Title: Pxk (PX domain-containing protein kinase-like protein), Mus musculus

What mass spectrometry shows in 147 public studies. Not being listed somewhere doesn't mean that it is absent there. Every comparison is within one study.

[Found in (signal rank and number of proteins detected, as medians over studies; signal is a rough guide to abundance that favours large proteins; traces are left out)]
- activated B cells	#970 of 7800 (2 studies, 580 to 1400)
- blood myeloid cells	#1300 of 6000 (1 study)
- spleen B cells	#1500 of 5900 (2 studies, 1400 to 1500)
- B cells	#1600 of 6000 (3 studies, 1200 to 1900)
- lung fibroblasts	#1800 of 7100 (1 study)
- liver endothelial cells	#1400 of 4100 (1 study)
- 3T3-L1 adipocytes	#1200 of 3000 (1 study)
- spinal cord macrophages	#2500 of 8400 (1 study)
- MIN6 cells	#2500 of 8300 (1 study)
- liver sinusoidal endothelial cells	#2300 of 6500 (1 study)
- immortalized macrophages	#2100 of 4900 (1 study)
- ML-1 cells	#2600 of 7000 (1 study)
- cortical astrocytes	#2600 of 6500 (1 study)
- BV-2 cells	#2900 of 8100 (1 study)
- NIH-3T3 cells	#2700 of 6800 (3 studies, 1600 to 4200)
- glomeruli	#3300 of 9700 (1 study)
- primary neurons	#3200 of 9200 (1 study)
- bone marrow-derived macrophages	#2700 of 6300 (6 studies, 1700 to 3300)
- CGR8 cells	#2600 of 6000 (1 study)
- skin fibroblasts	#2500 of 5400 (1 study)
- spleen	#3100 of 7800 (8 studies, middle half 2600 to 4500)
- cortical neurons	#3000 of 7000 (2 studies, 2600 to 3400)
- podocytes	#3100 of 7400 (1 study)
- cortex	#3000 of 6700 (1 study)
- naive CD4+ T cells	#2500 of 4500 (1 study)
- marginal zone B cells	#2700 of 4900 (1 study)
- splenic marginal zone B cells	#2700 of 4900 (1 study)
- spinal cord stem cell cultures	#2800 of 4900 (1 study)
- N9 microglia	#3200 of 6300 (1 study)
- retina	#3300 of 6700 (4 studies, 2700 to 5000)
- pancreatic islets	#3700 of 8400 (3 studies, 3400 to 4500)
- E0771 cells	#3200 of 6000 (1 study)
- hippocampus	#3400 of 6800 (2 studies, 3000 to 3800)
- peritoneal exudate cells	#2900 of 4700 (1 study)
- preosteoclasts	#3100 of 5600 (1 study)
- cultured microglia	#3600 of 7000 (1 study)
- colon	#4000 of 8700 (2 studies, 3800 to 4200)
- lymph node T cells	#3600 of 7000 (1 study)
- NSC-34 cells	#3500 of 6300 (1 study)
- stomach	#4000 of 8000 (2 studies, 2800 to 5300)
- lung	#4000 of 7900 (7 studies, 2800 to 5000)
- ovary	#4100 of 7900 (1 study)
- mast cells	#3700 of 6600 (1 study)
- Paneth cells (Mus musculus with Salmonella enterica)	#3100 of 4600 (1 study)
- MH22a cells	#3700 of 6300 (1 study)
- microglia	#3800 of 6600 (6 studies, 2300 to 6200)
- kidney	#3800 of 6700 (7 studies, 2900 to 4400)
- embryo head	#4000 of 7400 (1 study)
- peritoneal mast cells	#3200 of 4700 (1 study)
- BMA3.1A7 cells	#3500 of 5500 (1 study)
- colon epithelial cells	#4000 of 7300 (2 studies, 4000 to 4100)
- brain endothelial cells	#4000 of 7200 (1 study)
- pancreatic cancer cells	#4000 of 7100 (1 study)
- sciatic nerve	#3900 of 6700 (2 studies, 3600 to 4300)
- Hepa 1-6 cells	#3800 of 6100 (2 studies, 2600 to 4900)
- C2C12 cells	#4100 of 7200 (1 study)
- liver	#3900 of 6500 (18 studies, middle half 3600 to 4500)
- peritoneal macrophages	#4000 of 6800 (1 study)
- intestine	#4300 of 7800 (2 studies, 4100 to 4600)
- CD4+ T cells	#4200 of 7100 (3 studies, 2200 to 5200)
- small intestine	#3800 of 6000 (2 studies, 3300 to 4400)
- T cells	#4300 of 7400 (1 study)
- brain	#4400 of 7800 (7 studies, 4100 to 5800)
- RAW264.7 cells	#3900 of 6200 (1 study)
- cerebral cortex	#4700 of 8600 (1 study)
- Th2 cells	#4300 of 7200 (2 studies, 4100 to 4500)
- CD8+ T cells	#4200 of 6900 (6 studies, 2600 to 4800)
- embryonic fibroblasts	#4300 of 6900 (11 studies, middle half 2900 to 4400)
- pancreas	#4400 of 7400 (2 studies, 4100 to 4800)
- cerebellum	#4300 of 6800 (2 studies, 4200 to 4400)
- embryonic stem cells	#4600 of 7200 (4 studies, 3900 to 5700)
- hippocampal neurons	#4900 of 8000 (1 study)
- testis	#5200 of 8900 (2 studies, 4900 to 5500)
- IMG microglial cells	#4900 of 7700 (2 studies, 4400 to 5400)
- kidney tubules	#4500 of 6600 (1 study)
- hematopoietic progenitor cells	#4600 of 6600 (1 study)
- blood progenitor cells	#5200 of 8300 (1 study)
- intestinal epithelial cells	#5000 of 7300 (1 study)
- thoracic aorta	#5300 of 7900 (1 study)
- forebrain	#5200 of 7600 (1 study)
- kidney glomerulus	#5600 of 8800 (1 study)
- thalamus	#6100 of 8800 (1 study)

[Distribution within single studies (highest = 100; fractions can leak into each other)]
- liver 100, kidney 90, brain 36
- sciatic nerve 100, dorsal spinal cord 65, dorsal root ganglion 45, paw skin 41

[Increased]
- cultured mouse keratinocytes co-cultured with dermal fibroblasts | Foxn1 overexpression vs GFP control, both in normoxia | 2.4-fold
- cultured mouse keratinocytes co-cultured with dermal fibroblasts | Foxn1 overexpression vs GFP control, both in hypoxia | 2.6-fold
- Lin-negative leukemia stem cells sorted from spleens of leukemic mice | Slc6a6 (TauT) knockout vs wild type | 1.7-fold (n=5)
- spleen of C57BL/6J mice | 4 weeks vs 1 week of age | 1.9-fold (n=10)

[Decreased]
- primary B cells from mouse lymph nodes | activated vs naive | 1.9-fold (n=3)
- B cells purified from lymph nodes of adult C57BL/6 mice | anti-CD40 (40 h) vs naive | 1.5-fold (n=3)
- B cells purified from lymph nodes of adult C57BL/6 mice | anti-IgM (40 h) vs naive | 2.7-fold (n=3)
- B cells purified from lymph nodes of adult C57BL/6 mice | anti-IgM + anti-CD40 (40 h) vs naive | 3.7-fold (n=3)
- B cells purified from lymph nodes of adult C57BL/6 mice | anti-IgM + anti-CD40 + IL-4 (40 h) vs naive | 2-fold (n=3)
- B cells purified from lymph nodes of adult C57BL/6 mice | anti-IgM + IL-4 (40 h) vs naive | 1.8-fold (n=3)
- primary CD4+ T cells from mice transduced with an empty vector | CD3/CD28 activation for 48 h vs non-stimulated, empty vector | 1.6-fold (n=4)
- CD8+ T cells from wild-type mice | CD3/CD28 stimulation for 48 h vs not stimulated, Foxk1 knockout | 1.7-fold (n=4)
- mouse embryonic fibroblasts and early iPSC colonies during reprogramming with Yamanaka factors | day 3 vs day 0 of reprogramming, wild-type | 1.5-fold (n=3)
- immortalized mouse macrophages (wild type) | LPS (6 h) vs untreated | 2.2-fold (n=3)
- immortalized mouse macrophages (wild type) | LPS (24 h) vs untreated | 1.7-fold (n=3)
- immortalized mouse macrophages with CRISPR MARCKS knockout | LPS (24 h) vs untreated, in MARCKS knockout cells | 1.7-fold (n=3)
- CD11b-positive microglia isolated from cerebrum of mice | APP NL-G-F knock-in vs wild type, 12 months old | 2-fold (n=3)

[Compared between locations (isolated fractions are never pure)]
- extracellular vesicles from mouse 4T1 breast cancer cells | MoVes vs small EVs | 2.3-fold lower (n=3)
- extracellular vesicles from mouse 4T1 breast cancer cells | MoVes vs large EVs | 2.4-fold lower (n=3)
- Mus musculus | kidney vs brain | 2.5-fold higher (n=2)
- Mus musculus nuclear extract | kidney vs liver, ZT10 | 2.2-fold higher (n=3)
- Mus musculus | liver vs brain | 2.8-fold higher (n=2)
- Mus musculus | pDC vs cDC2 | 2.7-fold lower (n=4)
- Mus musculus | thymus vs spleen | quantified only in spleen (n=3)

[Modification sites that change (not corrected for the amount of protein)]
- S448 phosphorylation (Q8BX57): cortex of 4-6 week-old mice | TrkC D240A;D242A knock-in vs wild type | 1.8-fold lower (n=4)
- S475 phosphorylation (Q8BX57): cultured hippocampal neurons from mouse embryos (DIV21) | high KCl (56 mM, 5 min) vs low KCl (5.6 mM, 5 min) | 2.2-fold higher (n=4)